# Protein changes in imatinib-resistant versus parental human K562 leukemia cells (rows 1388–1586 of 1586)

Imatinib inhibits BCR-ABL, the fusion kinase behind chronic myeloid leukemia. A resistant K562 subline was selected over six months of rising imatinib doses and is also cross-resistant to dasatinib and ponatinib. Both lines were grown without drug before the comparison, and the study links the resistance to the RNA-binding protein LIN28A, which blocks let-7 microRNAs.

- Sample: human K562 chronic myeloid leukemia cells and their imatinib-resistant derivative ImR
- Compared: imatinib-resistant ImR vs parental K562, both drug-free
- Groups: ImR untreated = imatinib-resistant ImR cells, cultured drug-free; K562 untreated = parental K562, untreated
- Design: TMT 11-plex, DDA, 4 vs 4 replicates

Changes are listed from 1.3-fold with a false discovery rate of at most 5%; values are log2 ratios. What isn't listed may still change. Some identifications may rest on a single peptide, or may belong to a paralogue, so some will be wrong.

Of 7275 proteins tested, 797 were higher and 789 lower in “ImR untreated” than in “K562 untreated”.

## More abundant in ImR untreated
Gene,Accession,Protein,Log2 fold change,Consistent replicates,q
MLKL,Q8NB16,Mixed lineage kinase domain-like protein,+0.4,4/4,0.04
USP12,O75317,Ubiquitin carboxyl-terminal hydrolase 12,+0.4,4/4,0.03
WRNIP1,Q96S55,ATPase WRNIP1,+0.4,4/4,0.004
RASA4,O43374,Ras GTPase-activating protein 4,+0.4,4/4,0.02
ARF6,P62330,ADP-ribosylation factor 6,+0.4,4/4,0.008
GUF1,Q8N442,"Translation factor GUF1, mitochondrial",+0.4,4/4,0.005
C9orf40,Q8IXQ3,Uncharacterized protein C9orf40,+0.4,4/4,0.03
STOM,P27105,Stomatin,+0.4,4/4,0.007
ATP1A1,P05023,Sodium/potassium-transporting ATPase subunit alpha-1,+0.4,4/4,0.01
ZYX,Q15942,Zyxin,+0.4,4/4,0.02
ATP5F1B,P06576,"ATP synthase F(1) complex subunit beta, mitochondrial",+0.4,4/4,0.002
ASB3,Q9Y575,Ankyrin repeat and SOCS box protein 3,+0.4,4/4,0.05
TOR1AIP2,Q8NFQ8,Torsin-1A-interacting protein 2,+0.4,4/4,0.007
ARHGAP6,O43182,Rho GTPase-activating protein 6,+0.4,4/4,0.006
GNL3L,Q9NVN8,Guanine nucleotide-binding protein-like 3-like protein,+0.4,4/4,0.02
RCC1L,Q96I51,RCC1-like G exchanging factor-like protein,+0.4,4/4,0.006
GTF2H4,Q92759,General transcription factor IIH subunit 4,+0.4,4/4,0.03
SRPRB,Q9Y5M8,Signal recognition particle receptor subunit beta,+0.4,4/4,0.02
NMD3,Q96D46,60S ribosomal export protein NMD3,+0.4,4/4,0.02
HSPH1,Q92598,Heat shock protein 105 kDa,+0.4,4/4,0.005
WEE1,P30291,Wee1-like protein kinase,+0.4,4/4,0.04
GATD3B,A0A0B4J2D5,,+0.4,4/4,0.007
PI4KA,P42356,Phosphatidylinositol 4-kinase alpha,+0.4,4/4,0.005
SPOUT1,Q5T280,28S rRNA (uridine-N(3))-methyltransferase,+0.4,4/4,0.01
NUP155,O75694,Nuclear pore complex protein Nup155,+0.4,4/4,0.004
MRPL45,Q9BRJ2,Large ribosomal subunit protein mL45,+0.4,4/4,0.03
RAB9A,P51151,Ras-related protein Rab-9A,+0.4,4/4,0.01
GALNT1,Q10472,Polypeptide N-acetylgalactosaminyltransferase 1,+0.4,4/4,0.009
ABHD16A,O95870,Phosphatidylserine lipase ABHD16A,+0.4,4/4,0.003
AGK,Q53H12,"Acylglycerol kinase, mitochondrial",+0.4,4/4,0.01
MFN1,Q8IWA4,Mitofusin-1,+0.4,4/4,0.004
COG7,P83436,Conserved oligomeric Golgi complex subunit 7,+0.4,4/4,0.03
MARCHF5,Q9NX47,E3 ubiquitin-protein ligase MARCHF5,+0.4,4/4,0.01
EXOSC1,Q9Y3B2,Exosome complex component CSL4,+0.4,4/4,0.01
SACS,Q9NZJ4,Sacsin,+0.4,4/4,0.03
CASP4,P49662,Caspase-4,+0.4,4/4,0.02
NEU3,Q9UQ49,Sialidase-3,+0.4,4/4,0.02
SLC12A2,P55011,Solute carrier family 12 member 2,+0.4,4/4,0.01
RPL14,P50914,Large ribosomal subunit protein eL14,+0.4,4/4,0.007
FTSJ3,Q8IY81,pre-rRNA 2'-O-ribose RNA methyltransferase FTSJ3,+0.4,4/4,0.01
NEK9,Q8TD19,Serine/threonine-protein kinase Nek9,+0.4,4/4,0.02
ARHGEF10,O15013,Rho guanine nucleotide exchange factor 10,+0.4,4/4,0.04
PANK2,Q9BZ23,"Pantothenate kinase 2, mitochondrial",+0.4,4/4,0.01
MARK3,P27448,MAP/microtubule affinity-regulating kinase 3,+0.4,4/4,0.005
MRPS12,O15235,Small ribosomal subunit protein uS12m,+0.4,4/4,0.006
ABCB7,O75027,"Iron-sulfur clusters transporter ABCB7, mitochondrial",+0.4,4/4,0.02
LTBP4,Q8N2S1,Latent-transforming growth factor beta-binding protein 4,+0.4,4/4,0.02
EIF2D,P41214,Eukaryotic translation initiation factor 2D,+0.4,4/4,0.003
WDR3,Q9UNX4,WD repeat-containing protein 3,+0.4,4/4,0.009
CLIP2,Q9UDT6,CAP-Gly domain-containing linker protein 2,+0.4,4/4,0.02
HSPD1,P10809,"60 kDa heat shock protein, mitochondrial",+0.4,4/4,0.007
TMBIM1,Q969X1,Protein lifeguard 3,+0.4,4/4,0.03
HSPE1,P61604,"10 kDa heat shock protein, mitochondrial",+0.4,4/4,0.03
HYCC1,Q9BYI3,Hyccin,+0.4,4/4,0.009
WDR75,Q8IWA0,WD repeat-containing protein 75,+0.4,4/4,0.01
UBR2,Q8IWV8,E3 ubiquitin-protein ligase UBR2,+0.4,4/4,0.004
LIMS1,P48059,LIM and senescent cell antigen-like-containing domain protein 1,+0.4,4/4,0.02
GDE1,Q9NZC3,Glycerophosphodiester phosphodiesterase 1,+0.4,4/4,0.01
PHGDH,O43175,D-3-phosphoglycerate dehydrogenase,+0.4,4/4,0.009
CCDC25,Q86WR0,Coiled-coil domain-containing protein 25,+0.4,4/4,0.01
MIPEP,Q99797,Mitochondrial intermediate peptidase,+0.4,4/4,0.04
HEATR1,Q9H583,HEAT repeat-containing protein 1,+0.4,4/4,0.01
CYSTM1,Q9H1C7,Cysteine-rich and transmembrane domain-containing protein 1,+0.4,4/4,0.02
NDUFS1,P28331,"NADH-ubiquinone oxidoreductase 75 kDa subunit, mitochondrial",+0.4,4/4,0.01
TUBB3,Q13509,Tubulin beta-3 chain,+0.4,4/4,0.01
WDR26,Q9H7D7,WD repeat-containing protein 26,+0.4,4/4,0.008
NDUFA11,Q86Y39,NADH dehydrogenase [ubiquinone] 1 alpha subcomplex subunit 11,+0.4,4/4,0.02
IARS2,Q9NSE4,"Isoleucine--tRNA ligase, mitochondrial",+0.4,4/4,0.009
FARS2,O95363,"Phenylalanine--tRNA ligase, mitochondrial",+0.4,4/4,0.05
URB1,O60287,Nucleolar pre-ribosomal-associated protein 1,+0.4,4/4,0.008
KEL,P23276,Kell blood group glycoprotein,+0.4,4/4,0.01
LSG1,Q9H089,Large subunit GTPase 1 homolog,+0.4,4/4,0.005
DIS3,Q9Y2L1,Exosome complex exonuclease RRP44,+0.4,4/4,0.005
TMED2,Q15363,Transmembrane emp24 domain-containing protein 2,+0.4,4/4,0.02
ADISSP,Q9GZN8,Adipose-secreted signaling protein,+0.4,4/4,0.03
PNPLA4,P41247,Patatin-like phospholipase domain-containing protein 4,+0.4,4/4,0.04
IPO9,Q96P70,Importin-9,+0.4,4/4,0.004
NOC3L,Q8WTT2,Nucleolar complex protein 3 homolog,+0.4,4/4,0.006
GNL1,P36915,Guanine nucleotide-binding protein-like 1,+0.4,4/4,0.007
LONP1,P36776,"Lon protease homolog, mitochondrial",+0.4,4/4,0.006
TMED9,Q9BVK6,Transmembrane emp24 domain-containing protein 9,+0.4,4/4,0.02
SLC39A14,Q15043,Metal cation symporter ZIP14,+0.4,4/4,0.02
RPS27,P42677,Small ribosomal subunit protein eS27,+0.4,4/4,0.04
ETHE1,O95571,"Persulfide dioxygenase ETHE1, mitochondrial",+0.4,4/4,0.01
HSP90AA4P,Q58FG1,Putative heat shock protein HSP 90-alpha A4,+0.4,4/4,0.02
GFUS,Q13630,GDP-L-fucose synthase,+0.4,4/4,0.004
PTRH2,Q9Y3E5,"Peptidyl-tRNA hydrolase 2, mitochondrial",+0.4,4/4,0.01
ST3GAL2,Q16842,"CMP-N-acetylneuraminate-beta-galactosamide-alpha-2,3-sialyltransferase 2",+0.4,4/4,0.03
RPS3,P23396,Small ribosomal subunit protein uS3,+0.4,4/4,0.01
SUCLA2,Q9P2R7,"Succinate--CoA ligase [ADP-forming] subunit beta, mitochondrial",+0.4,4/4,0.006
COQ6,Q9Y2Z9,"Ubiquinone biosynthesis monooxygenase COQ6, mitochondrial",+0.4,4/4,0.04
PGM2,Q96G03,Phosphopentomutase,+0.4,4/4,0.01
ATP1B3,P54709,Sodium/potassium-transporting ATPase subunit beta-3,+0.4,4/4,0.04
DHX35,Q9H5Z1,Probable ATP-dependent RNA helicase DHX35,+0.4,4/4,0.03
NFS1,Q9Y697,Cysteine desulfurase,+0.4,4/4,0.01
DUS3L,Q96G46,tRNA-dihydrouridine(47) synthase [NAD(P)(+)]-like,+0.4,4/4,0.008
POMGNT2,Q8NAT1,"Protein O-linked-mannose beta-1,4-N-acetylglucosaminyltransferase 2",+0.4,4/4,0.04
HK1,P19367,Hexokinase-1,+0.4,4/4,0.007
MVB12A,Q96EY5,Multivesicular body subunit 12A,+0.4,4/4,0.01
EI24,O14681,Etoposide-induced protein 2.4 homolog,+0.4,4/4,0.008
DIS3L2,Q8IYB7,DIS3-like exonuclease 2,+0.4,4/4,0.02
SPATS2L,Q9NUQ6,SPATS2-like protein,+0.4,4/4,0.01
MPDU1,O75352,Mannose-P-dolichol utilization defect 1 protein,+0.4,4/4,0.02

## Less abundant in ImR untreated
Gene,Accession,Protein,Log2 fold change,Consistent replicates,q
PACS1,Q6VY07,Phosphofurin acidic cluster sorting protein 1,-0.4,4/4,0.01
INTS6L,Q5JSJ4,Integrator complex subunit 6-like,-0.4,4/4,0.03
MICAL1,Q8TDZ2,[F-actin]-monooxygenase MICAL1,-0.4,4/4,0.03
PIK3R1,P27986,Phosphatidylinositol 3-kinase regulatory subunit alpha,-0.4,4/4,0.01
CTTN,Q14247,Src substrate cortactin,-0.4,4/4,0.03
CTSL,P07711,Procathepsin L,-0.4,4/4,0.04
MTFR1L,Q9H019,Mitochondrial fission regulator 1-like,-0.4,4/4,0.03
BORCS6,Q96GS4,BLOC-1-related complex subunit 6,-0.4,4/4,0.03
FUNDC2,Q9BWH2,FUN14 domain-containing protein 2,-0.4,4/4,0.01
CREB1,P16220,Cyclic AMP-responsive element-binding protein 1,-0.4,4/4,0.02
DSN1,Q9H410,Kinetochore-associated protein DSN1 homolog,-0.4,4/4,0.008
SNX17,Q15036,Sorting nexin-17,-0.4,4/4,0.009
SRRM2,Q9UQ35,Serine/arginine repetitive matrix protein 2,-0.4,4/4,0.01
IGF2R,P11717,Cation-independent mannose-6-phosphate receptor,-0.4,4/4,0.03
PPP1R10,Q96QC0,Serine/threonine-protein phosphatase 1 regulatory subunit 10,-0.4,4/4,0.007
WASF2,Q9Y6W5,Actin-binding protein WASF2,-0.4,4/4,0.009
ZC3H4,Q9UPT8,Zinc finger CCCH domain-containing protein 4,-0.4,4/4,0.009
COPRS,Q9NQ92,Coordinator of PRMT5 and differentiation stimulator,-0.4,4/4,0.01
KDM6A,O15550,Lysine-specific demethylase 6A,-0.4,4/4,0.009
TRAPPC12,Q8WVT3,Trafficking protein particle complex subunit 12,-0.4,4/4,0.008
ZNF318,Q5VUA4,Zinc finger protein 318,-0.4,4/4,0.03
ZNF207,O43670,BUB3-interacting and GLEBS motif-containing protein ZNF207,-0.4,4/4,0.006
GTF2E1,P29083,General transcription factor IIE subunit 1,-0.4,4/4,0.02
BRCA1,P38398,Breast cancer type 1 susceptibility protein,-0.4,4/4,0.02
PRDX2,P32119,Peroxiredoxin-2,-0.4,4/4,0.02
AP2A2,O94973,AP-2 complex subunit alpha-2,-0.4,4/4,0.004
SELENOH,Q8IZQ5,Selenoprotein H,-0.4,4/4,0.03
NBN,O60934,Nibrin,-0.4,4/4,0.02
ANKLE2,Q86XL3,Ankyrin repeat and LEM domain-containing protein 2,-0.4,4/4,0.009
SIN3A,Q96ST3,Paired amphipathic helix protein Sin3a,-0.4,4/4,0.007
SCYL2,Q6P3W7,SCY1-like protein 2,-0.4,4/4,0.01
GIT2,Q14161,ARF GTPase-activating protein GIT2,-0.4,4/4,0.01
ATP6V1B2,P21281,"V-type proton ATPase subunit B, brain isoform",-0.4,4/4,0.003
MMTAG2,Q9BU76,Multiple myeloma tumor-associated protein 2,-0.4,4/4,0.01
SLK,Q9H2G2,STE20-like serine/threonine-protein kinase,-0.4,4/4,0.008
UBN1,Q9NPG3,Ubinuclein-1,-0.4,4/4,0.01
HDGF,P51858,Hepatoma-derived growth factor,-0.4,4/4,0.02
WDR76,Q9H967,WD repeat-containing protein 76,-0.4,4/4,0.01
DHRS2,Q13268,"Dehydrogenase/reductase SDR family member 2, mitochondrial",-0.4,4/4,0.03
ARID1A,O14497,AT-rich interactive domain-containing protein 1A,-0.4,4/4,0.007
CNPY3,Q9BT09,Protein canopy homolog 3,-0.4,4/4,0.01
FCHO1,O14526,F-BAR domain only protein 1,-0.4,4/4,0.04
LEO1,Q8WVC0,RNA polymerase-associated protein LEO1,-0.4,4/4,0.02
AARSD1,Q9BTE6,Alanyl-tRNA editing protein Aarsd1,-0.4,4/4,0.01
RNF2,Q99496,E3 ubiquitin-protein ligase RING2,-0.4,4/4,0.005
TRIOBP,Q9H2D6,TRIO and F-actin-binding protein,-0.4,4/4,0.03
BLMH,Q13867,Bleomycin hydrolase,-0.4,4/4,0.005
MPP1,Q00013,55 kDa erythrocyte membrane protein,-0.4,4/4,0.02
HDGFL2,Q7Z4V5,Hepatoma-derived growth factor-related protein 2,-0.4,4/4,0.02
SLC40A1,Q9NP59,Ferroportin,-0.4,4/4,0.006
PCBP1,Q15365,Poly(rC)-binding protein 1,-0.4,4/4,0.009
SMC1A,Q14683,Structural maintenance of chromosomes protein 1A,-0.4,4/4,0.03
CEP43,O95684,Centrosomal protein 43,-0.4,4/4,0.02
NEDD4,P46934,E3 ubiquitin-protein ligase NEDD4,-0.4,4/4,0.008
GOLM2,Q6P4E1,Protein GOLM2,-0.4,4/4,0.03
KCMF1,Q9P0J7,E3 ubiquitin-protein ligase KCMF1,-0.4,4/4,0.01
TCAF2,A6NFQ2,TRPM8 channel-associated factor 2,-0.4,4/4,0.01
ATP6V0A1,Q93050,V-type proton ATPase 116 kDa subunit a 1,-0.4,4/4,0.01
GTF2E2,P29084,Transcription initiation factor IIE subunit beta,-0.4,4/4,0.008
ENDOG,Q14249,"Endonuclease G, mitochondrial",-0.4,4/4,0.04
CHD3,Q12873,Chromodomain-helicase-DNA-binding protein 3,-0.4,4/4,0.02
TDRKH,Q9Y2W6,Tudor and KH domain-containing protein,-0.4,4/4,0.02
GOLGA2,Q08379,Golgin subfamily A member 2,-0.4,4/4,0.02
PVR,P15151,Poliovirus receptor,-0.4,4/4,0.02
MYO9B,Q13459,Unconventional myosin-IXb,-0.4,4/4,0.006
EZH2,Q15910,Histone-lysine N-methyltransferase EZH2,-0.4,4/4,0.03
ROCK2,O75116,Rho-associated protein kinase 2,-0.4,4/4,0.008
ABL1,P00519,Tyrosine-protein kinase ABL1,-0.4,4/4,0.02
NOB1,Q9ULX3,RNA-binding protein NOB1,-0.4,4/4,0.006
DLGAP5,Q15398,Disks large-associated protein 5,-0.4,4/4,0.009
L2HGDH,Q9H9P8,"L-2-hydroxyglutarate dehydrogenase, mitochondrial",-0.4,4/4,0.05
CDS2,O95674,Phosphatidate cytidylyltransferase 2,-0.4,4/4,0.01
INPP5B,P32019,"Type II inositol 1,4,5-trisphosphate 5-phosphatase",-0.4,4/4,0.01
TAPT1,Q6NXT6,Transmembrane anterior posterior transformation protein 1 homolog,-0.4,4/4,0.03
SLC39A10,Q9ULF5,Zinc transporter ZIP10,-0.4,4/4,0.03
ACSS2,Q9NR19,"Acetyl-coenzyme A synthetase, cytoplasmic",-0.4,4/4,0.02
EHBP1,Q8NDI1,EH domain-binding protein 1,-0.4,4/4,0.02
CDK13,Q14004,Cyclin-dependent kinase 13,-0.4,4/4,0.02
SMIM1,B2RUZ4,Small integral membrane protein 1,-0.4,4/4,0.03
NEMF,O60524,Ribosome quality control complex subunit NEMF,-0.4,4/4,0.007
CSTF2T,Q9H0L4,Cleavage stimulation factor subunit 2 tau variant,-0.4,4/4,0.04
RIOK2,Q9BVS4,Serine/threonine-protein kinase RIO2,-0.4,4/4,0.01
KIF1B,O60333,Kinesin-like protein KIF1B,-0.4,4/4,0.02
PRPF40A,O75400,Pre-mRNA-processing factor 40 homolog A,-0.4,4/4,0.02
ATAD2B,Q9ULI0,ATPase family AAA domain-containing protein 2B,-0.4,4/4,0.01
MDK,P21741,Midkine,-0.4,4/4,0.05
INTS14,Q96SY0,Integrator complex subunit 14,-0.4,4/4,0.007
NOL4L,Q96MY1,Nucleolar protein 4-like,-0.4,4/4,0.04
HEPH,Q9BQS7,Hephaestin,-0.4,4/4,0.03
SNRNP27,Q8WVK2,U4/U6.U5 small nuclear ribonucleoprotein 27 kDa protein,-0.4,4/4,0.05
ACIN1,Q9UKV3,Apoptotic chromatin condensation inducer in the nucleus,-0.4,4/4,0.02
RNF220,Q5VTB9,E3 ubiquitin-protein ligase RNF220,-0.4,4/4,0.02
TMEM214,Q6NUQ4,Transmembrane protein 214,-0.4,4/4,0.006
RBM3,P98179,RNA-binding protein 3,-0.4,4/4,0.03
ACADS,P16219,"Short-chain specific acyl-CoA dehydrogenase, mitochondrial",-0.4,4/4,0.009
LSM14B,Q9BX40,Protein LSM14 homolog B,-0.4,4/4,0.02